At4g25680 PPPDE domain-containing protein, Arabidopsis thaliana

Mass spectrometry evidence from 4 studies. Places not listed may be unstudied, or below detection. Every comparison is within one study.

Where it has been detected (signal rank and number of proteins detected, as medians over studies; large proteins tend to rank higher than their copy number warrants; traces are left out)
• seed	no. 2800 of 7800 (1 study)
• seedling	no. 3900 of 5800 (1 study)

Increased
• Arabidopsis thaliana Col-0 plants | nitrogen starvation vs control with nitrogen | 2.6x (n=4)
• Arabidopsis thaliana plants | nitrogen starvation vs control with nitrogen, in atg5 knockout | 2.7x (n=4)
• Arabidopsis thaliana plants | nitrogen starvation vs control with nitrogen, in atg7 knockout | 2.3x (n=4)
• Arabidopsis thaliana plants | nitrogen starvation vs control with nitrogen, in atg8 nine-gene mutant | 2.3x (n=4)

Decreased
• seedlings of Arabidopsis thaliana bes1-D mutant | 150 mM NaCl for 2 days vs untreated, in bes1-D | 3.7x (n=3)